**Mus musculus Inadl InaD-like protein**

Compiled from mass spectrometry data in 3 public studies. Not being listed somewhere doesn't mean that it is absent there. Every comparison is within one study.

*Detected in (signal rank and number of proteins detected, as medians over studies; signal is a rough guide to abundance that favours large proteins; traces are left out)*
- MH22a cells: #3300 of 6300 (1 study)

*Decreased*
- Ndufs4 knockout vs non-targeting control [allograft tumors of mouse melanoma cells grown in C57BL/6 mice]: 1.4× (n=4)

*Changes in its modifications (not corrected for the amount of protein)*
- S482 phosphorylation (A2ADS6): 32 °C vs 37 °C, both in 350 mOsm/l medium [quiescent primary lung fibroblasts from mice, grown to confluence in culture]: 1.5× higher (n=2)